Title: Cytochrome c domain-containing protein (LOC100500015) in Glycine max [C6SZC5]

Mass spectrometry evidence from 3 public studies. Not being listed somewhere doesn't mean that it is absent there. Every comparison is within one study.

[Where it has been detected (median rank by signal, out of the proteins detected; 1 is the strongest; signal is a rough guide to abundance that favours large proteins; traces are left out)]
* radicle  no. 560 of 3100 (1 study)
* root  no. 1300 of 5500 (1 study)
* leaf  no. 1100 of 1900 (1 study)